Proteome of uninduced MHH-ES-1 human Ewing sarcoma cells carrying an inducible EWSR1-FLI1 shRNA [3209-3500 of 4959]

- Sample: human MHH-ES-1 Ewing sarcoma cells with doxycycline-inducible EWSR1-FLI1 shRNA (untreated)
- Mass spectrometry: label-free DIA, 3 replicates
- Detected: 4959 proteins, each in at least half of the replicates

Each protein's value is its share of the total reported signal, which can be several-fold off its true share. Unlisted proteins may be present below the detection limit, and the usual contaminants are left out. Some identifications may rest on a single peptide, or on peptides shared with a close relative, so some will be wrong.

3209. Mitochondrial import inner membrane translocase subunit Tim21 (TIMM21)	18 ppm
3210. ATP-dependent DNA helicase DDX31 (DDX31)	18 ppm
3211. Zinc finger protein 428 (ZNF428)	18 ppm
3212. Gamma-taxilin (TXLNG)	18 ppm
3213. Ubiquitin-conjugating enzyme E2 H (UBE2H)	18 ppm
3214. Glucose-induced degradation protein 8 homolog (GID8)	18 ppm
3215. Ribosomal RNA-processing protein 7 homolog A (RRP7A)	18 ppm
3216. Kanadaptin (SLC4A1AP)	18 ppm
3217. PHD finger protein 3 (PHF3)	18 ppm
3218. Exocyst complex component 5 (EXOC5)	17 ppm
3219. Vacuole membrane protein 1 (VMP1)	17 ppm
3220. U1 small nuclear ribonucleoprotein C (SNRPC)	17 ppm
3221. Integrator complex subunit 6 (INTS6)	17 ppm
3222. SWI/SNF-related matrix-associated actin-dependent regulator of chromatin subfamily D member 2 (SMARCD2)	17 ppm
3223. Coiled-coil domain-containing protein 134 (CCDC134)	17 ppm
3224. cAMP-dependent protein kinase catalytic subunit beta (PRKACB)	17 ppm
3225. Steryl-sulfatase (STS)	17 ppm
3226. Cdc42 effector protein 1 (CDC42EP1)	17 ppm
3227. Nuclear pore glycoprotein p62 (NUP62)	17 ppm
3228. Sphingosine-1-phosphate lyase 1 (SGPL1)	17 ppm
3229. RING finger protein 214 (RNF214)	17 ppm
3230. Glucosamine-6-phosphate deaminase 2 (GNPDA2)	17 ppm
3231. Vacuolar ATPase assembly integral membrane protein VMA21 (VMA21)	17 ppm
3232. Beta-2-microglobulin (B2M)	17 ppm
3233. Kinetochore protein Nuf2 (NUF2)	17 ppm
3234. Ergosterol biosynthetic protein 28 homolog (ERG28)	17 ppm
3235. Mitochondrial fission 1 protein (FIS1)	17 ppm
3236. Selenocysteine lyase (SCLY)	17 ppm
3237. Ras-related protein Rab-6C (RAB6C)	17 ppm
3238. PAX3- and PAX7-binding protein 1 (PAXBP1)	17 ppm
3239. Synergin gamma (SYNRG)	17 ppm
3240. Endoribonuclease Dicer (DICER1)	17 ppm
3241. Large ribosomal subunit protein uL18m (MRPL18)	17 ppm
3242. Prefoldin subunit 5 (PFDN5)	17 ppm
3243. Proteasome subunit beta type-8 (PSMB8)	17 ppm
3244. Translation initiation factor eIF2 assembly protein (CDC123)	17 ppm
3245. Serine/threonine-protein kinase 3 (STK3)	17 ppm
3246. THO complex subunit 3 (THOC3)	17 ppm
3247. Serine/threonine-protein kinase VRK2 (VRK2)	17 ppm
3248. DNA repair protein XRCC1 (XRCC1)	17 ppm
3249. Ketosamine-3-kinase (FN3KRP)	17 ppm
3250. ADP-ribosylation factor GTPase-activating protein 3 (ARFGAP3)	17 ppm
3251. Unhealthy ribosome biogenesis protein 2 homolog (URB2)	17 ppm
3252. GPI-anchor transamidase component PIGU (PIGU)	17 ppm
3253. Pre-mRNA-splicing factor CWC22 homolog (CWC22)	17 ppm
3254. Germinal-center associated nuclear protein (MCM3AP)	17 ppm
3255. Ubiquitin-conjugating enzyme E2 D3 (UBE2D3)	17 ppm
3256. Diphosphoinositol polyphosphate phosphohydrolase 2 (NUDT4)	17 ppm
3257. Aldehyde dehydrogenase X, mitochondrial (ALDH1B1)	17 ppm
3258. Ubiquitin-like modifier-activating enzyme 5 (UBA5)	17 ppm
3259. Kinetochore protein Spc25 (SPC25)	17 ppm
3260. PRKC apoptosis WT1 regulator protein (PAWR)	17 ppm
3261. TBC1 domain family member 5 (TBC1D5)	17 ppm
3262. Cytochrome b-c1 complex subunit 7 (UQCRB)	17 ppm
3263. FAS-associated death domain protein (FADD)	17 ppm
3264. Ribosyldihydronicotinamide dehydrogenase [quinone] (NQO2)	17 ppm
3265. Arfaptin-1 (ARFIP1)	17 ppm
3266. PIN2/TERF1-interacting telomerase inhibitor 1 (PINX1)	17 ppm
3267. Bone marrow stromal antigen 2 (BST2)	17 ppm
3268. Endoplasmic reticulum metallopeptidase 1 (ERMP1)	17 ppm
3269. Tetratricopeptide repeat protein 27 (TTC27)	17 ppm
3270. Paxillin (PXN)	17 ppm
3271. Sex comb on midleg-like protein 2 (SCML2)	17 ppm
3272. Mitochondrial dicarboxylate carrier (SLC25A10)	17 ppm
3273. Serine/threonine-protein kinase PAK 1 (PAK1)	17 ppm
3274. Transmembrane protein 11, mitochondrial (TMEM11)	17 ppm
3275. Galectin-8 (LGALS8)	17 ppm
3276. CGG triplet repeat-binding protein 1 (CGGBP1)	17 ppm
3277. Cytosolic Fe-S cluster assembly factor NUBP1 (NUBP1)	17 ppm
3278. Small ribosomal subunit protein uS15m (MRPS15)	17 ppm
3279. TNF receptor-associated factor 2 (TRAF2)	17 ppm
3280. Tubulin beta-2B chain (TUBB2B)	17 ppm
3281. Small ubiquitin-related modifier 1 (SUMO1)	17 ppm
3282. Adenosine 3'-phospho 5'-phosphosulfate transporter 1 (SLC35B2)	17 ppm
3283. Small ribosomal subunit protein mS31 (MRPS31)	17 ppm
3284. PDZ and LIM domain protein 4 (PDLIM4)	17 ppm
3285. Diphosphoinositol polyphosphate phosphohydrolase 1 (NUDT3)	17 ppm
3286. Trans-3-hydroxy-L-proline dehydratase (L3HYPDH)	16 ppm
3287. Ribosomal RNA-processing protein 8 (RRP8)	16 ppm
3288. Heparan-sulfate 6-O-sulfotransferase 2 (HS6ST2)	16 ppm
3289. 3'-5' exoribonuclease 1 (ERI1)	16 ppm
3290. Phosphatidylinositol 3,4,5-trisphosphate 5-phosphatase 1 (INPP5D)	16 ppm
3291. PCI domain-containing protein 2 (PCID2)	16 ppm
3292. Exosome complex component RRP41 (EXOSC4)	16 ppm
3293. Multidrug resistance-associated protein 1 (ABCC1)	16 ppm
3294. Protein S100-A11 (S100A11)	16 ppm
3295. CDK2-associated and cullin domain-containing protein 1 (CACUL1)	16 ppm
3296. Large subunit GTPase 1 homolog (LSG1)	16 ppm
3297. Exopolyphosphatase PRUNE1 (PRUNE1)	16 ppm
3298. Splicing regulator SDE2 (SDE2)	16 ppm
3299. Zinc finger CCCH domain-containing protein 13 (ZC3H13)	16 ppm
3300. Protein kinase C iota type (PRKCI)	16 ppm
3301. 2-oxoisovalerate dehydrogenase subunit alpha, mitochondrial (BCKDHA)	16 ppm
3302. Syntaxin-8 (STX8)	16 ppm
3303. Mortality factor 4-like protein 2 (MORF4L2)	16 ppm
3304. Synapse-associated protein 1 (SYAP1)	16 ppm
3305. Importin-13 (IPO13)	16 ppm
3306. Transcriptional coactivator YAP1 (YAP1)	16 ppm
3307. Multimerin-2 (MMRN2)	16 ppm
3308. Small ribosomal subunit protein uS11m (MRPS11)	16 ppm
3309. Very long chain fatty acid elongase 1 (ELOVL1)	16 ppm
3310. Protein CMSS1 (CMSS1)	16 ppm
3311. Caspase-1 (CASP1)	16 ppm
3312. Acid ceramidase (ASAH1)	16 ppm
3313. 18S rRNA (guanine-N(7))-methyltransferase (BUD23)	16 ppm
3314. General transcription and DNA repair factor IIH helicase subunit XPD (ERCC2)	16 ppm
3315. Vacuolar protein sorting-associated protein 28 homolog (VPS28)	16 ppm
3316. TraB domain-containing protein (TRABD)	16 ppm
3317. Telomere length regulation protein TEL2 homolog (TELO2)	16 ppm
3318. NADH dehydrogenase [ubiquinone] 1 alpha subcomplex subunit 7 (NDUFA7)	16 ppm
3319. TOM1-like protein 1 (TOM1L1)	16 ppm
3320. Endoplasmic reticulum mannosyl-oligosaccharide 1,2-alpha-mannosidase (MAN1B1)	16 ppm
3321. Methenyltetrahydrofolate synthase domain-containing protein (MTHFSD)	16 ppm
3322. Alanine--tRNA ligase, mitochondrial (AARS2)	16 ppm
3323. Protein timeless homolog (TIMELESS)	16 ppm
3324. RNA polymerase-associated protein LEO1 (LEO1)	16 ppm
3325. Origin recognition complex subunit 4 (ORC4)	16 ppm
3326. Large ribosomal subunit protein bL27m (MRPL27)	16 ppm
3327. Putative hydrolase DDAH2 (DDAH2)	16 ppm
3328. SLIT-ROBO Rho GTPase-activating protein 2 (SRGAP2)	16 ppm
3329. V-type proton ATPase subunit S1 (ATP6AP1)	16 ppm
3330. Evolutionarily conserved signaling intermediate in Toll pathway, mitochondrial (ECSIT)	16 ppm
3331. Small ribosomal subunit protein uS10m (MRPS10)	16 ppm
3332. OCIA domain-containing protein 2 (OCIAD2)	16 ppm
3333. Receptor-type tyrosine-protein phosphatase S (PTPRS)	16 ppm
3334. Short-chain dehydrogenase/reductase 3 (DHRS3)	16 ppm
3335. Metalloproteinase inhibitor 3 (TIMP3)	16 ppm
3336. Ubiquitin-like protein 7 (UBL7)	16 ppm
3337. Acyl carrier protein, mitochondrial (NDUFAB1)	16 ppm
3338. Peroxisomal membrane protein PEX14 (PEX14)	16 ppm
3339. Cysteine and glycine-rich protein 3 (CSRP3)	16 ppm
3340. NFU1 iron-sulfur cluster scaffold homolog, mitochondrial (NFU1)	16 ppm
3341. Synaptogyrin-1 (SYNGR1)	16 ppm
3342. Cytosolic Fe-S cluster assembly factor NUBP2 (NUBP2)	16 ppm
3343. Voltage-dependent calcium channel subunit alpha-2/delta-1 (CACNA2D1)	16 ppm
3344. AMP deaminase 3 (AMPD3)	16 ppm
3345. Protein Daple (CCDC88C)	16 ppm
3346. Carnitine O-acetyltransferase (CRAT)	16 ppm
3347. Serine hydrolase BPHL (BPHL)	16 ppm
3348. Pre-mRNA-splicing factor 38B (PRPF38B)	16 ppm
3349. Glia maturation factor beta (GMFB)	16 ppm
3350. Polycomb protein SUZ12 (SUZ12)	16 ppm
3351. 5'-deoxynucleotidase HDDC2 (HDDC2)	16 ppm
3352. GrpE protein homolog 1, mitochondrial (GRPEL1)	16 ppm
3353. N-alpha-acetyltransferase 35, NatC auxiliary subunit (NAA35)	16 ppm
3354. Tyrosine-protein phosphatase non-receptor type substrate 1 (SIRPA)	16 ppm
3355. Disks large homolog 2 (DLG2)	16 ppm
3356. Na(+)/H(+) exchange regulatory cofactor NHE-RF1 (NHERF1)	16 ppm
3357. Phosphoribosyl pyrophosphate synthase-associated protein 1 (PRPSAP1)	16 ppm
3358. Trafficking protein particle complex subunit 1 (TRAPPC1)	16 ppm
3359. Serine/threonine-protein phosphatase 2A catalytic subunit alpha isoform (PPP2CA)	16 ppm
3360. Serum paraoxonase/arylesterase 2 (PON2)	16 ppm
3361. EGF-like repeat and discoidin I-like domain-containing protein 3 (EDIL3)	16 ppm
3362. Protein transport protein Sec24B (SEC24B)	16 ppm
3363. Peroxisomal membrane protein PMP34 (SLC25A17)	16 ppm
3364. RNA-binding protein 33 (RBM33)	15 ppm
3365. Pterin-4-alpha-carbinolamine dehydratase (PCBD1)	15 ppm
3366. Sterile alpha motif domain-containing protein 1 (SAMD1)	15 ppm
3367. Zinc finger E-box-binding homeobox 2 (ZEB2)	15 ppm
3368. Large ribosomal subunit protein bL28m (MRPL28)	15 ppm
3369. NBAS subunit of NRZ tethering complex (NBAS)	15 ppm
3370. Schlafen family member 5 (SLFN5)	15 ppm
3371. Cdc42 effector protein 4 (CDC42EP4)	15 ppm
3372. Nucleoside diphosphate kinase 3 (NME3)	15 ppm
3373. Long-chain-fatty-acid--CoA ligase 4 (ACSL4)	15 ppm
3374. DNA methyltransferase 1-associated protein 1 (DMAP1)	15 ppm
3375. Septin-8 (SEPTIN8)	15 ppm
3376. Ubiquitin-conjugating enzyme E2 G1 (UBE2G1)	15 ppm
3377. Bromodomain-containing protein 3 (BRD3)	15 ppm
3378. BUD13 homolog (BUD13)	15 ppm
3379. Coiled-coil domain-containing protein 50 (CCDC50)	15 ppm
3380. Disks large-associated protein 5 (DLGAP5)	15 ppm
3381. Clathrin heavy chain 2 (CLTCL1)	15 ppm
3382. Complex III assembly factor LYRM7 (LYRM7)	15 ppm
3383. Mediator of RNA polymerase II transcription subunit 1 (MED1)	15 ppm
3384. RNA binding motif protein, X-linked-like-1 (RBMXL1)	15 ppm
3385. Leucine zipper transcription factor-like protein 1 (LZTFL1)	15 ppm
3386. Sialidase-2 (NEU2)	15 ppm
3387. Cleavage stimulation factor subunit 2 (CSTF2)	15 ppm
3388. Vasorin (VASN)	15 ppm
3389. Disintegrin and metalloproteinase domain-containing protein 9 (ADAM9)	15 ppm
3390. Equilibrative nucleoside transporter 1 (SLC29A1)	15 ppm
3391. Pre-mRNA-splicing factor ISY1 homolog (ISY1)	15 ppm
3392. Ubiquilin-4 (UBQLN4)	15 ppm
3393. Nuclear factor NF-kappa-B p105 subunit (NFKB1)	15 ppm
3394. NFX1-type zinc finger-containing protein 1 (ZNFX1)	15 ppm
3395. 1-acyl-sn-glycerol-3-phosphate acyltransferase alpha (AGPAT1)	15 ppm
3396. Alpha-1,3/1,6-mannosyltransferase ALG2 (ALG2)	15 ppm
3397. Cytoplasmic FMR1-interacting protein 2 (CYFIP2)	15 ppm
3398. Protein furry homolog-like (FRYL)	15 ppm
3399. U3 small nucleolar ribonucleoprotein protein IMP4 (IMP4)	15 ppm
3400. Sorting nexin-12 (SNX12)	15 ppm
3401. Thy-1 membrane glycoprotein (THY1)	15 ppm
3402. Guanine nucleotide-binding protein subunit alpha-14 (GNA14)	15 ppm
3403. Iron-sulfur clusters transporter ABCB7, mitochondrial (ABCB7)	15 ppm
3404. ATP-binding cassette sub-family D member 1 (ABCD1)	15 ppm
3405. A-kinase anchor protein 1, mitochondrial (AKAP1)	15 ppm
3406. Chromodomain-helicase-DNA-binding protein 1 (CHD1)	15 ppm
3407. 2-iminobutanoate/2-iminopropanoate deaminase (RIDA)	15 ppm
3408. Threonylcarbamoyladenosine tRNA methylthiotransferase (CDKAL1)	15 ppm
3409. Sigma intracellular receptor 2 (TMEM97)	15 ppm
3410. Syntaxin-binding protein 3 (STXBP3)	15 ppm
3411. Kinesin light chain 4 (KLC4)	15 ppm
3412. Protein Wiz (WIZ)	15 ppm
3413. Nuclear cap-binding protein subunit 2 (NCBP2)	15 ppm
3414. E3 ubiquitin-protein ligase RNF123 (RNF123)	15 ppm
3415. Histone H3.1t (H3-4)	15 ppm
3416. 28S rRNA (uridine-N(3))-methyltransferase (SPOUT1)	15 ppm
3417. Protein yippee-like 5 (YPEL5)	15 ppm
3418. E3 ubiquitin-protein ligase LRSAM1 (LRSAM1)	15 ppm
3419. Fibulin-1 (FBLN1)	15 ppm
3420. Interferon-induced protein with tetratricopeptide repeats 5 (IFIT5)	15 ppm
3421. Zinc finger protein 281 (ZNF281)	15 ppm
3422. Protein ecdysoneless homolog (ECD)	15 ppm
3423. Ribonuclease H2 subunit A (RNASEH2A)	15 ppm
3424. Glutathione S-transferase kappa 1 (GSTK1)	15 ppm
3425. Striatin-4 (STRN4)	15 ppm
3426. Reactive oxygen species modulator 1 (ROMO1)	15 ppm
3427. SAP30-binding protein (SAP30BP)	15 ppm
3428. CREB3 regulatory factor (CREBRF)	15 ppm
3429. Dual specificity mitogen-activated protein kinase kinase 3 (MAP2K3)	15 ppm
3430. Exocyst complex component 3 (EXOC3)	15 ppm
3431. Small ribosomal subunit protein uS17m (MRPS17)	15 ppm
3432. Integrator complex subunit 11 (INTS11)	15 ppm
3433. 2-methoxy-6-polyprenyl-1,4-benzoquinol methylase, mitochondrial (COQ5)	15 ppm
3434. Serine/threonine-protein phosphatase 2A 56 kDa regulatory subunit gamma isoform (PPP2R5C)	15 ppm
3435. Formin-like protein 3 (FMNL3)	15 ppm
3436. Desmin (DES)	15 ppm
3437. Deaminated glutathione amidase (NIT1)	15 ppm
3438. Kinesin-like protein KIF1C (KIF1C)	15 ppm
3439. General transcription factor IIE subunit 1 (GTF2E1)	15 ppm
3440. SURP and G-patch domain-containing protein 1 (SUGP1)	15 ppm
3441. TNF receptor-associated factor 1 (TRAF1)	14 ppm
3442. Zinc finger C3H1 domain-containing protein (ZFC3H1)	14 ppm
3443. CD276 antigen (CD276)	14 ppm
3444. Vacuolar protein sorting-associated protein 33B (VPS33B)	14 ppm
3445. Ubiquitin-like protein NEDD8 (NEDD8)	14 ppm
3446. Exosome complex component CSL4 (EXOSC1)	14 ppm
3447. Signal recognition particle 19 kDa protein (SRP19)	14 ppm
3448. DNA replication complex GINS protein PSF1 (GINS1)	14 ppm
3449. Integrator complex subunit 9 (INTS9)	14 ppm
3450. Copine-8 (CPNE8)	14 ppm
3451. Interleukin-1 receptor-like 1 (IL1RL1)	14 ppm
3452. Probable ATP-dependent RNA helicase DDX41 (DDX41)	14 ppm
3453. Immediate early response 3-interacting protein 1 (IER3IP1)	14 ppm
3454. Large ribosomal subunit protein mL65 (MRPS30)	14 ppm
3455. Protein phosphatase 1A (PPM1A)	14 ppm
3456. Homeobox protein cut-like 1 (CUX1)	14 ppm
3457. REST corepressor 3 (RCOR3)	14 ppm
3458. Phosphatidylinositol-3-phosphate phosphatase MTMR1 (MTMR1)	14 ppm
3459. Large ribosomal subunit protein eL42 (RPL36A)	14 ppm
3460. Cysteine desulfurase (NFS1)	14 ppm
3461. Peptidyl-prolyl cis-trans isomerase-like 3 (PPIL3)	14 ppm
3462. Probable ATP-dependent RNA helicase DDX52 (DDX52)	14 ppm
3463. Neurogenic locus notch homolog protein 2 (NOTCH2)	14 ppm
3464. Coiled-coil domain-containing protein 9 (CCDC9)	14 ppm
3465. Coiled-coil domain-containing protein 28A (CCDC28A)	14 ppm
3466. Vacuolar protein sorting-associated protein 51 homolog (VPS51)	14 ppm
3467. Interferon-induced 35 kDa protein (IFI35)	14 ppm
3468. RAC-alpha serine/threonine-protein kinase (AKT1)	14 ppm
3469. Cytochrome c oxidase assembly protein COX20, mitochondrial (COX20)	14 ppm
3470. Cell division cycle protein 20 homolog (CDC20)	14 ppm
3471. DENN domain-containing protein 2A (DENND2A)	14 ppm
3472. Trafficking protein particle complex subunit 13 (TRAPPC13)	14 ppm
3473. 1-phosphatidylinositol 4,5-bisphosphate phosphodiesterase eta-1 (PLCH1)	14 ppm
3474. Exosome complex component RRP46 (EXOSC5)	14 ppm
3475. Ubiquilin-1 (UBQLN1)	14 ppm
3476. tRNA (cytidine(32)/guanosine(34)-2'-O)-methyltransferase (FTSJ1)	14 ppm
3477. tRNA-splicing endonuclease subunit Sen15 (TSEN15)	14 ppm
3478. Ubiquitin carboxyl-terminal hydrolase 28 (USP28)	14 ppm
3479. Serine/threonine-protein kinase Chk1 (CHEK1)	14 ppm
3480. Kinetochore-associated protein 1 (KNTC1)	14 ppm
3481. Centromere protein K (CENPK)	14 ppm
3482. Regulation of nuclear pre-mRNA domain-containing protein 1A (RPRD1A)	14 ppm
3483. Methyl-CpG-binding protein 2 (MECP2)	14 ppm
3484. Calcium/calmodulin-dependent protein kinase type II subunit delta (CAMK2D)	14 ppm
3485. Ubiquitin carboxyl-terminal hydrolase isozyme L3 (UCHL3)	14 ppm
3486. Ankyrin repeat and SAM domain-containing protein 1A (ANKS1A)	14 ppm
3487. Macrophage-expressed gene 1 protein (MPEG1)	14 ppm
3488. Nuclear pore membrane glycoprotein 210 (NUP210)	14 ppm
3489. Protein ARK2N (ARK2N)	14 ppm
3490. Interleukin-1 receptor accessory protein (IL1RAP)	14 ppm
3491. cAMP-dependent protein kinase catalytic subunit alpha (PRKACA)	14 ppm
3492. Epsin-1 (EPN1)	14 ppm
3493. Retinol dehydrogenase 10 (RDH10)	14 ppm
3494. A-kinase anchor protein 17A (AKAP17A)	14 ppm
3495. Zinc finger protein 512 (ZNF512)	14 ppm
3496. Golgi-associated PDZ and coiled-coil motif-containing protein (GOPC)	14 ppm
3497. Phosphorylated adapter RNA export protein (PHAX)	14 ppm
3498. Alpha-globin transcription factor CP2 (TFCP2)	14 ppm
3499. Syndetin (VPS50)	14 ppm
3500. Threonine synthase-like 1 (THNSL1)	14 ppm